XELAEV_18013645mg – Uncharacterized protein, Xenopus laevis

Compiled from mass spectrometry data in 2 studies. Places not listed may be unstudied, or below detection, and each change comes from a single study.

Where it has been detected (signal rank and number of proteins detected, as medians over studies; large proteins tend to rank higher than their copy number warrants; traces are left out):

oocytes  #2200 of 5100 (1 study)

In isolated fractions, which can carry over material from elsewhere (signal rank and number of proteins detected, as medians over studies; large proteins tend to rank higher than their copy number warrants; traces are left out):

egg extract, chromatin  #87 of 1100 (1 study)

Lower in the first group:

UV-C irradiated DNA vs untreated DNA [sperm chromatin re-isolated from Xenopus laevis egg extract]: 1.8-fold (n=4)